Equus caballus MAN2C1 (alpha-mannosidase)

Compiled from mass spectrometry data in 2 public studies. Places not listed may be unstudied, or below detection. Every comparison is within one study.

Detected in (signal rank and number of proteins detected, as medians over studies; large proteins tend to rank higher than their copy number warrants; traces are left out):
- seminal plasma	no. 230 of 550 (1 study)
- left ventricle	no. 1500 of 2700 (1 study)
- right atrium	no. 1600 of 3000 (1 study)
- left atrium	no. 1700 of 3100 (1 study)